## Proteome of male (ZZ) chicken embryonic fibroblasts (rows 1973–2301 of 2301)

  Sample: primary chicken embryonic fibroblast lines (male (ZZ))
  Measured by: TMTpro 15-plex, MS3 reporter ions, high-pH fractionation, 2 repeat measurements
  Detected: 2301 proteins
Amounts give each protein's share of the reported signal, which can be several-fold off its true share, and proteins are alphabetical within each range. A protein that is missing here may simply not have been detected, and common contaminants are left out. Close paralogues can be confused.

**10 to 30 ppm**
symbol,accession,protein_name
A0A8V0XP52,A0A8V0XP52,CCHC-type domain-containing protein
A0A8V0ZCF9,A0A8V0ZCF9,submitted name: Synaptojanin 2 binding protein
ABCF2,Q5ZM62,submitted name: ATP binding cassette subfamily F member 2
ACADSB,A0A8V0XA67,"submitted name: Acyl-CoA dehydrogenase, short/branched chain"
ACSL3,A0A8V1A6E8,submitted name: Acyl-CoA synthetase long chain family member 3
ACY1,A0A8V1AGV6,N-acyl-aliphatic-L-amino acid amidohydrolase
AIFM1,A0A8V0YWM3,"submitted name: Apoptosis inducing factor, mitochondria associated 1"
AIFM2,E1BR24,submitted name: Apoptosis inducing factor mitochondria associated 2
AIP,Q7T048,submitted name: Aryl-hydrocarbon receptor-interacting protein
AK6,A0A8V0XSI7,Adenylate kinase isoenzyme 6
AKAP1,A0A8V1AP17,submitted name: A-kinase anchoring protein 1
ALG12,F1P077,Mannosyltransferase
ALG5,A0A8V0XKY7,dolichyl-phosphate beta-glucosyltransferase
AMPD2,A0A8V1ADW8,AMP deaminase
AMT,A0A8V1AE35,Aminomethyltransferase
ANLN,A0A8V0YR64,submitted name: Anillin actin binding protein
AOC3,A0A1D5PTV1,Amine oxidase
APRT,A0A8V0XQ57,submitted name: Adenine phosphoribosyltransferase
ARFGAP2,A0A1D5PQF9,submitted name: ADP ribosylation factor GTPase activating protein 2
ARFIP2,A0A8V0X678,submitted name: ADP ribosylation factor interacting protein 2
ARHGAP35,A0A8V0Y423,submitted name: Rho GTPase activating protein 35
ARHGEF12,A0A8V1A4M4,submitted name: Rho guanine nucleotide exchange factor 12
ARID2,A0A8V0YTV6,submitted name: AT-rich interaction domain 2
ARL3,A0A8V0Z197,submitted name: ADP ribosylation factor like GTPase 3
ARMC8,A0A8V0ZS10,Armadillo repeat-containing protein 8
ascc3,F1NTD6,Activating signal cointegrator 1 complex subunit 3
ATP6V1G1,A0A8V1AM14,V-type proton ATPase subunit G
AUP1,A0A8V0XN95,submitted name: AUP1 lipid droplet regulating VLDL assembly factor
BAZ1A,A0A8V0XR86,submitted name: Bromodomain adjacent to zinc finger domain 1A
BCL2L13,A0A8V0YHC3,submitted name: BCL2 like 13
BRD7,A0A8V1A341,submitted name: Bromodomain containing 7
BTF3,A0A8V0Y729,Transcription factor BTF3
C5H14orf4,A0A1D5NX91,submitted name: Interferon regulatory factor 2 binding protein like
CAB39,R4GI86,submitted name: Calcium binding protein 39
CAPNS2,A0A8V0ZWY5,submitted name: Lysophosphatidylcholine acyltransferase 2
CAPZA2,P28497,F-actin-capping protein subunit alpha-2
CCDC25,A0A8V0Y040,Coiled-coil domain-containing protein 25
CCDC47,A0A8V0ZLD8,PAT complex subunit CCDC47
CCDC58,A0A8V0ZM84,Protein MIX23
CD47,A0A8V0XHV1,Leukocyte surface antigen CD47
CDC42EP1,A0A8V0YPR1,submitted name: CDC42 effector protein 1
CDKN2AIP,A0A8V0Y0F7,submitted name: CDKN2A interacting protein
CKI,Q92074,"Beta-1,4-galactosyltransferase"
CLASP2,A0A8V0Z5U4,submitted name: Cytoplasmic linker associated protein 2
COG2,A0A8V0XVQ4,Conserved oligomeric Golgi complex subunit 2
COL4A3BP,A0A8V0Y7K8,Ceramide transfer protein
CRLF3,A0A8V1ADY2,submitted name: Cytokine receptor like factor 3
CTSC,A0A8V0XNR7,Dipeptidyl peptidase 1
CTU2,A0A3Q2U523,Cytoplasmic tRNA 2-thiolation protein 2
DAP3,A0A8V1ADP8,submitted name: Death associated protein 3
DCXR,A0A8V1AIG3,submitted name: Dicarbonyl and L-xylulose reductase
DDI2,A0A1D5NXK6,submitted name: Uncharacterized protein
DDR2,A0A8V0YPR4,receptor protein-tyrosine kinase
DDX42,A0A8V0ZE45,RNA helicase
DERA,A0A8V0YJT9,deoxyribose-phosphate aldolase
DHCR24,A0A8V0ZY51,submitted name: 24-dehydrocholesterol reductase
DHX29,A0A8V0YU49,ATP-dependent RNA helicase DHX29
DHX30,A0A1D5PIN7,RNA helicase
DIEXF,F1NHV1,U3 small nucleolar RNA-associated protein 25 homolog
DMAP1,A0A8V1AAZ2,submitted name: DNA methyltransferase 1 associated protein 1
DNAJA1,A0A1L1RZR2,submitted name: DnaJ heat shock protein family (Hsp40) member A1
DNAJA4,A0A8V1A4B0,submitted name: DnaJ heat shock protein family (Hsp40) member A4
DNAJB12,A0A8V0ZII3,submitted name: DnaJ heat shock protein family (Hsp40) member B12
DNMBP,A0A8V0ZUM6,Dynamin-binding protein
DST,A0A8V0XCG5,submitted name: Dystonin
E7EC82,E7EC82,submitted name: B-cell lymophoma 10 protein
ECHS1,A0A8V0ZNU3,"submitted name: Enoyl-CoA hydratase, short chain 1"
EFCAB14,A0A8V0ZQF6,submitted name: EF-hand calcium binding domain 14
EIF4H,A0A8V1ACY0,Eukaryotic translation initiation factor 4H
ELP4,A0A8V0ZH72,Elongator complex protein 4
ERI3,A0A8V1A8I2,submitted name: ERI1 exoribonuclease family member 3
EXOC5,A0A8V0YTI8,Exocyst complex component 5
EXOC8,Q5ZJ43,Exocyst complex component 8
FAM114A2,A0A8V0YB38,submitted name: Family with sequence similarity 114 member A2
FBXO44,A0A8V0ZH27,submitted name: F-box protein 44
FKBP8,A0A8V1AEV4,peptidylprolyl isomerase
FMR1,A0A8V0Z2R0,submitted name: FMRP translational regulator 1
FOSL2,P18625,Fos-related antigen 2
FOXK1,A0A8V0ZAU7,submitted name: Forkhead box K1
FUT8,A0A8V0ZKN8,"Alpha-(1,6)-fucosyltransferase"
GABPB1,A0A8V0Z196,submitted name: GA binding protein transcription factor beta subunit 1
GAK,A0A8V0YRN4,submitted name: Cyclin G associated kinase
GAP43,P35001,Neuromodulin
GATD3A,A0A8V0YK93,submitted name: Glutamine amidotransferase like class 1 domain containing 3A
GIPC1,A0A8V0XKL1,submitted name: GIPC PDZ domain containing family member 1
GLTSCR2,A0A8V0Y4X1,Ribosome biogenesis protein NOP53
GNB4,E1BW98,submitted name: G protein subunit beta 4
GNG2,Q5ZJ03,Guanine nucleotide-binding protein subunit gamma
GOLGA5,A0A8V0YTZ0,Golgin subfamily A member 5
GPC4,A0A8V0Z7Y7,submitted name: Glypican 4
GPD1L,F1P0W8,Glycerol-3-phosphate dehydrogenase
GSS,A0A8V0ZV37,Glutathione synthetase
GSTT1L,A0A8V1ACT1,glutathione transferase
GTPBP1,A0A8V0YIU8,submitted name: GTP binding protein 1
GTPBP4,A0A8V0XI23,submitted name: GTP binding protein 4
GYG1,A0A8V0X182,submitted name: Glycogenin 1
HSPB7,E1BV54,submitted name: Heat shock protein family B (small) member 7
HSPG2,A0A8V0ZB77,submitted name: Heparan sulfate proteoglycan 2
IAH1,A0A8V0XIU4,Isoamyl acetate-hydrolyzing esterase 1 homolog
IGBP1,A0A8V0Z1T4,Immunoglobulin-binding protein 1
ILKAP,E1BYA9,submitted name: ILK associated serine/threonine phosphatase
IMP4,A0A8V0ZXP0,"submitted name: IMP4 homolog, U3 small nucleolar ribonucleoprotein"
INTS3,A0A8V1AI04,submitted name: Integrator complex subunit 3
IPO8,A0A8V0YKZ3,submitted name: Importin 8
ITGA8,A0A8V0XJR5,submitted name: Integrin subunit alpha 8
ITPR3,A0A8V1ACE6,"Inositol 1,4,5-trisphosphate receptor"
ITSN1,A0A8V0YF29,submitted name: Intersectin 1
JUND,P27921,Transcription factor JunD
KDM1A,A0A8V0YNA1,Lysine-specific histone demethylase
KIF1B,A0A8V0YX54,submitted name: Kinesin family member 1B
LANCL2,A0A8V0XMZ9,submitted name: LanC like 2
LIMS1,A0A8V0YS89,LIM domain-containing protein
LMF2,A0A8V0XVE6,Lipase maturation factor
LOC107050229,A0A8V1ABA3,Glucosylceramidase
LOC121107538,A0A8V1AGX4,"39S ribosomal protein L9, mitochondrial"
LOC121108727,A0A8V0XD98,THO complex 6
LOC427010,A0A8V0YFX9,DZF domain-containing protein
LOC776719,A0A8V1AAC8,H(+)-transporting two-sector ATPase
LTN1,A0A8V0Y5B5,E3 ubiquitin-protein ligase listerin
M4M8W5,M4M8W5,Sodium/hydrogen exchanger
MAP3K5,A0A1D5PTJ8,mitogen-activated protein kinase kinase kinase
MAP4K5,A0A8V0ZA45,Mitogen-activated protein kinase kinase kinase kinase 5
MAPKAPK2,F1NCY7,non-specific serine/threonine protein kinase
MCM5,Q5ZKL0,DNA replication licensing factor MCM5
MEMO1,A0A8V0XXE6,Protein MEMO1
METAP1,A0A8V0XKA3,Methionine aminopeptidase
MID1,A0A8V0X812,RING-type E3 ubiquitin transferase
MMS19,A0A8V0ZLK5,MMS19 nucleotide excision repair protein
MRPL15,A0A1D5PBN7,"39S ribosomal protein L15, mitochondrial"
MRPL27,A0A8V1AEE6,submitted name: Mitochondrial ribosomal protein L27
MRPL39,A0A8V0Y7X0,submitted name: Mitochondrial ribosomal protein L39
MRPL41,A0A3Q2UGE4,submitted name: Mitochondrial ribosomal protein L41
MRPS11,A0A8V0Z6H7,submitted name: Mitochondrial ribosomal protein S11
MRPS2,A0A8V1AF65,submitted name: Mitochondrial ribosomal protein S2
MRPS22,A0A8V1A408,submitted name: Mitochondrial ribosomal protein S22
MRPS26,A0A8V0YWX5,submitted name: Mitochondrial ribosomal protein S26
MRPS27,A0A8V0Y5S8,submitted name: Mitochondrial ribosomal protein S27
MRPS9,A0A8V0YCQ0,submitted name: Mitochondrial ribosomal protein S9
MTIF2,A0A8V0YXW5,submitted name: Mitochondrial translational initiation factor 2
MUT,A0A8V0Y0K4,"Methylmalonyl-CoA mutase, mitochondrial"
MXRA8,A0A8V0Z412,Matrix remodeling-associated protein 8
MYCBP,A0A8V0YT59,submitted name: MYC binding protein
NAA25,A0A1D5P768,"submitted name: N(alpha)-acetyltransferase 25, NatB auxiliary subunit"
NACAD,A0A8V1A4L6,NAC-A/B domain-containing protein
NAPRT,A0A8V0Y6N9,Nicotinate phosphoribosyltransferase
NCAPH,A0A8V0ZAJ5,Condensin complex subunit 2
NCK1,F1P4Q4,Cytoplasmic protein
NCOR2,A0A8V1A155,submitted name: Nuclear receptor corepressor 2
NCS1,A0A8V1AJ80,submitted name: Neuronal calcium sensor 1
NDEL1,A0A452J851,submitted name: NudE neurodevelopment protein 1 like 1
NDUFAF2,R4GHM9,submitted name: NADH:ubiquinone oxidoreductase complex assembly factor 2
NDUFAF3,A0A8V0Z892,NADH dehydrogenase [ubiquinone] 1 alpha subcomplex assembly factor 3
NDUFS6,E1BQN0,submitted name: NADH:ubiquinone oxidoreductase subunit S6
NDUFS7,A0A8V1AH40,"NADH dehydrogenase [ubiquinone] iron-sulfur protein 7, mitochondrial"
NDUFV1,Q5ZHS2,"NADH dehydrogenase [ubiquinone] flavoprotein 1, mitochondrial"
NEDD4,A0A8V0ZVY4,E3 ubiquitin-protein ligase
NF1,A0A8V1ADH8,submitted name: Neurofibromin 1
NMI,A0A8V0XYT6,submitted name: N-myc and STAT interactor
NOC2L,A0A8V0YTE9,Nucleolar complex protein 2 homolog
NOL6,A0A8V0Y6V2,Nucleolar protein 6
NPC1,A0A8V0XI63,submitted name: NPC intracellular cholesterol transporter 1
NUBP1,A0A8V0ZAH6,Cytosolic Fe-S cluster assembly factor NUBP1
NUBP2,Q5ZKV4,Cytosolic Fe-S cluster assembly factor NUBP2
NUP133,A0A8V0Y4X5,submitted name: Nucleoporin 133
NUP54,F1NZ34,submitted name: Nucleoporin 54
OTUD6B,Q5ZIP6,Deubiquitinase OTUD6B
P21869,P21869,Casein kinase II subunit alpha'
P22,Q90940,submitted name: Calcium-binding protein
PAF1,A0A8V0Y4C2,RNA polymerase II-associated factor 1 homolog
PAFAH1B2,A0A8V0ZR27,submitted name: Platelet activating factor acetylhydrolase 1b catalytic subunit 2
PARD3,A0A8V0XPY7,submitted name: Par-3 family cell polarity regulator
PARN,A0A8V0ZEX8,Poly(A)-specific ribonuclease PARN
PDE4DIP,A0A8V0YJX9,submitted name: Phosphodiesterase 4D interacting protein
PGAM5,A0A8V0ZA69,"submitted name: PGAM family member 5, mitochondrial serine/threonine protein phosphatase"
PHPT1,A0A8V1A8U1,14 kDa phosphohistidine phosphatase
PI4KA,A0A8V0ZYM1,1-phosphatidylinositol 4-kinase
PIEZO1,A0A8V0XUA2,Piezo-type mechanosensitive ion channel component
PMVK,A0A8V1A630,Phosphomevalonate kinase
POLDIP2,A0A8V1AM26,submitted name: DNA polymerase delta interacting protein 2
PPIH,A0A8V0Z1Z7,Peptidyl-prolyl cis-trans isomerase
PPP1R21,A0A8V0Z3K6,Protein phosphatase 1 regulatory subunit 21
PPP2R2D,A0A8V0XAV2,Serine/threonine-protein phosphatase 2A 55 kDa regulatory subunit B
PPP4R1,A0A8V0XCW9,submitted name: Protein phosphatase 4 regulatory subunit 1
PRKG1,A0A8V0ZJX8,cGMP-dependent protein kinase
PRORSD1P,A0A8V0YXW9,PrdX deacylase domain-containing protein 1
PRPF38A,E1C6A8,Pre-mRNA-splicing factor 38A
PSIP1,A0A8V0YUB5,submitted name: PC4 and SFRS1 interacting protein 1
PSMD7,F1NR71,"submitted name: Proteasome 26S subunit, non-ATPase 7"
PSME4,A0A8V0Z0G8,submitted name: Proteasome activator subunit 4
PUM1,Q2VB19,Pumilio homolog 1
PUM3,A0A8V0YCX6,submitted name: Pumilio RNA binding family member 3
PUS7,A0A8V0Y5Y2,submitted name: Pseudouridine synthase 7
Q90574,Q90574,submitted name: Filamin
RAB21,A0A8V0YGN8,Ras-related protein Rab-21
RAB5A,Q5ZIP7,"submitted name: RAB5A, member RAS onco family"
RABL6,A0A8V1AKH3,"submitted name: RAB, member RAS oncogene family like 6"
RAD21,A0A1D5PM87,submitted name: RAD21 cohesin complex component
RAMP2,A0A8V0ZH54,Vacuolar protein-sorting-associated protein 25
RAP1A,A0A8V1A229,small monomeric GTPase
RBBP6,A0A8V0YVP3,"submitted name: RB binding protein 6, ubiquitin ligase"
RBM19,A0A8V0X7Q9,submitted name: RNA binding motif protein 19
RBSN,A0A8V0ZMQ4,"submitted name: Rabenosyn, RAB effector"
RCC2,A0A8V0ZE79,submitted name: Regulator of chromosome condensation 2
RCJMB04_29p4,Q5ZI64,Pre-mRNA-splicing factor SYF1
RCJMB04_2g2,Q5F481,RRP1B protein
RCJMB04_31h10,Q5ZI14,26S proteasome non-ATPase regulatory subunit 4
RCJMB04_35b4,Q5ZHN7,Ribosomal RNA-processing protein 14/surfeit locus protein 6 C-terminal domain-containing protein
RCJMB04_4m4,Q5ZLU7,PCI domain-containing protein
RCJMB04_5d16,Q5F3W8,Uncharacterized protein
RCJMB04_8g18,Q5ZL03,GCS light chain
RCJMB04_9g1,Q5ZKS4,Metastasis-associated protein MTA1
RCL1,A0A8V0YA32,submitted name: RNA terminal phosphate cyclase like 1
RCOR1,A0A8V0YYD9,submitted name: REST corepressor 1
RMDN1,A0A8V0YK88,submitted name: Regulator of microtubule dynamics 1
RPA3,A0A8V0XI10,Replication protein A 14 kDa subunit
RPAP3,A0A8V0YMJ4,submitted name: RNA polymerase II associated protein 3
RPF2,A0A1D5PVA3,Ribosome production factor 2 homolog
RPRD2,A0A8V1ADY4,submitted name: Regulation of nuclear pre-mRNA domain containing 2
RPS17,P08636,Small ribosomal subunit protein eS17
RRAGD,A0A8V0XID0,Ras-related GTP-binding protein
RXRA,A0A8V1ADP0,Retinoic acid receptor RXR
SAAL1,A0A8V1A1K4,submitted name: Serum amyloid A like 1
SAMD4A,A0A8V0ZEY7,submitted name: Sterile alpha motif domain containing 4A
SARS2,A0A8V0Y8M6,serine--tRNA ligase
SART3,A0A8V0ZQW6,"submitted name: Spliceosome associated factor 3, U4/U6 recycling protein"
SCARF2,A0A8V0X4J5,submitted name: Scavenger receptor class F member 2
SDHB,A0A1D5PIF0,"Succinate dehydrogenase [ubiquinone] iron-sulfur subunit, mitochondrial"
SDR16C5,A0A8V0XIB1,"submitted name: Short chain dehydrogenase/reductase family 16C, member 5"
SEPSECS,A0A8V0Y855,O-phosphoseryl-tRNA(Sec) selenium transferase
SERPINB2,A0A8V0YC35,Serpin domain-containing protein
SERPINF1,A0A8V1AK00,submitted name: Serpin family F member 1
SFN,A0A8V0YM11,submitted name: Stratifin
SH3BGRL3,A0A8V0YLT6,submitted name: SH3 domain binding glutamate rich protein like 3
SIRT5,A0A8V0XVU7,"NAD-dependent protein deacylase sirtuin-5, mitochondrial"
SLC25A4,Q5ZMJ6,ADP/ATP translocase
SLC35E1,F1NE93,submitted name: Solute carrier family 35 member E1
SLC7A3,A0A8V0Z7S6,submitted name: Solute carrier family 7 member 3
SLC7A5,A0A8V0Y0Y6,submitted name: Solute carrier family 7 member 5
SMARCD2,A0A8V1A5P7,"submitted name: SWI/SNF related, matrix associated, actin dependent regulator of chromatin, subfamily d, member 2"
SNAP29,A0A1D5P6H2,submitted name: Synaptosome associated protein 29
SNX18,E1C4N7,Sorting nexin
SQLE,A0A8V0XV04,Squalene monooxygenase
SRA1,A0A1D5PC97,submitted name: Steroid receptor RNA activator 1
STAT1,A0A8V0YP10,Signal transducer and activator of transcription
STAT3,Q6DV79,Signal transducer and activator of transcription 3
STAT6,A0A8V1A4W2,Signal transducer and activator of transcription
STUB1,Q5ZHY5,E3 ubiquitin-protein ligase CHIP
STXBP6,A0A8V0XMK1,submitted name: Syntaxin binding protein 6
SUCLG2,Q5ZL37,Succinate--CoA ligase
SUOX,A0A8V1A250,sulfite oxidase
SYNE2,A0A8V0YVI8,submitted name: Spectrin repeat containing nuclear envelope protein 2
SYNE3,A0A8V0Z625,submitted name: Spectrin repeat containing nuclear envelope family member 3
TAB1,A0A8V0YEZ7,submitted name: TGF-beta activated kinase 1 (MAP3K7) binding protein 1
TAOK3,A0A3Q2TRY2,submitted name: TAO kinase 3
TBC1D10A,A0A8V0X6L6,submitted name: TBC1 domain family member 10A
TBCB,A0A8V0Y1J5,CAP-Gly domain-containing protein
TCF3,Q70IK3,submitted name: Helix-loop-helix protein E12
TEAD1,A0A8V0ZT57,submitted name: TEA domain transcription factor 1
TEX264,E1C8H2,submitted name: Testis expressed 264
TGOLN2,A0A8V0ZD15,Trans-Golgi network integral membrane protein 2
THUMPD1,A0A8V0Z4E4,submitted name: THUMP domain containing 1
TIMM10,E1BXY8,Mitochondrial import inner membrane translocase subunit
TKFC,A0A8V0ZBY4,Triokinase/FMN cyclase
TMED5,A0A8V0ZK01,submitted name: Transmembrane p24 trafficking protein 5
TNKS1BP1,A0A8V1A0V8,submitted name: Tankyrase 1 binding protein 1
TOR1AIP2,A0A8V0Y727,submitted name: Torsin 1A interacting protein 2
TRAPPC3,A0A3Q2TU20,Trafficking protein particle complex subunit
TRAPPC5,A0A8V0XE83,submitted name: Trafficking protein particle complex 5
TRIP13,E1C6Q1,Pachytene checkpoint protein 2 homolog
TRNT1,A0A1D5P668,submitted name: tRNA nucleotidyl transferase 1
TSNAX,A0A8V0Y327,submitted name: Translin associated factor X
TSSC4,A0A8V0ZR81,Protein TSSC4
TTC1,A0A8V0Y9P6,submitted name: Tetratricopeptide repeat domain 1
UBE2K,A0A8V0Z1W7,E2 ubiquitin-conjugating enzyme
UBE2Q1,A0A1D5NVE2,submitted name: Ubiquitin conjugating enzyme E2 Q1
UBE3A,A0A8V0YL05,Ubiquitin-protein ligase E3A
UBE4B,A0A8V0YYV6,submitted name: Ubiquitination factor E4B
UCHL1,A0A8V0YUG5,Ubiquitin carboxyl-terminal hydrolase
UFD1L,A0A8V0ZZT4,submitted name: Ubiquitin fusion degradation 1 like (yeast)
UFSP2,A0A8V0XT68,submitted name: UFM1 specific peptidase 2
USE1,A0A8V1ADL5,Vesicle transport protein USE1
USP25,A0A8V0XRD4,submitted name: Ubiquitin specific peptidase 25
UTP3,A0A3Q2U489,submitted name: UTP3 small subunit processome component
VAMP7,A0A8V0YMF5,submitted name: Vesicle associated membrane protein 7
WDR3,A0A8V0ZP70,submitted name: WD repeat domain 3
WDR36,A0A8V0YDD9,submitted name: WD repeat domain 36
XPOT,E1C593,Exportin-T
YME1L1,Q5ZIG8,submitted name: YME1 like 1 ATPase
YY2,F1NHV6,submitted name: YY2 transcription factor
ZC3H11A,Q5ZJJ1,Zinc finger CCCH domain-containing protein 11A
ZC3H14,A0A8V0Z443,Zinc finger CCCH domain-containing protein 14
ZC3HC1,A0A8V0XQU1,submitted name: Zinc finger C3HC-type containing 1
ZPR1,A0A8V0ZZK0,submitted name: ZPR1 zinc finger
ZRANB2,Q5ZLX5,Zinc finger Ran-binding domain-containing protein 2

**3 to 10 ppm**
gene_name,accession,name
AAMP,Q5ZLQ3,submitted name: Angio associated migratory cell protein
AGPS,F1P5J7,Alkylglycerone-phosphate synthase
ANPEP,O57579,Aminopeptidase Ey
CETN1,F1NM71,submitted name: Centrin 1
CLNS1A,A0A8V0X4F1,Methylosome subunit pICln
CTBP2,A0A8V0XGE2,submitted name: C-terminal binding protein 2
CUL1,A0A8V0Y5T3,submitted name: Cullin 1
DNTTIP2,A0A8V0ZY18,submitted name: Deoxynucleotidyltransferase terminal interacting protein 2
EML4,A0A8V0Z7Y3,submitted name: EMAP like 4
GAB1,A0A8V0Y2H6,submitted name: GRB2 associated binding protein 1
GID8,Q5ZKQ7,Glucose-induced degradation protein 8 homolog
HNRNPC,A0A8V0X7I3,RRM domain-containing protein
HNRNPD,A0A8V0XIC8,submitted name: Heteroous nuclear ribonucleoprotein D
HOMER3,A0A8V1AA25,submitted name: Homer scaffold protein 3
IMP3,A0A3Q2U8J0,submitted name: IMP U3 small nucleolar ribonucleoprotein 3
ITGB3,A0A8V0ZXS8,Integrin beta
KPNA6,A0A8V0YV14,Importin subunit alpha
MMP2,Q90611,72 kDa type IV collagenase
MPHOSPH10,A0A8V1A448,U3 small nucleolar ribonucleoprotein protein MPP10
MRPS5,A0A8V0YYB2,submitted name: Mitochondrial ribosomal protein S5
NEK9,A0A8V0XKG0,submitted name: NIMA related kinase 9
NES,A0A8V1AK65,submitted name: Nestin
NOB1,F1NRU5,RNA-binding protein NOB1
NUDCD3,A0A1D5PY00,submitted name: NudC domain containing 3
PPM1A,A0A8V0YY86,"submitted name: Protein phosphatase, Mg2+/Mn2+ dependent 1A"
PRMT7,A0A8V0ZYF3,Protein arginine N-methyltransferase
RAB12,A0A8V0XDD5,"submitted name: RAB12, member RAS oncogene family"
RBM10,A0A1D5PQ66,submitted name: RNA binding motif protein 10
SLC25A5,A0A1D5PCU1,ADP/ATP translocase
SPR,A0A8V0Z664,Sepiapterin reductase
SPTLC2,Q5ZJ96,submitted name: Serine palmitoyltransferase long chain base subunit 2
TACC1,A0A8V0YTS9,Transforming acidic coiled-coil-containing protein C-terminal domain-containing protein
TJP1,A0A8V1A0B4,submitted name: Tight junction protein 1
TSC22D2,A0A8V0X6N2,submitted name: TSC22 domain family member 2
UPP1,A0A8V0X5Q7,Uridine phosphorylase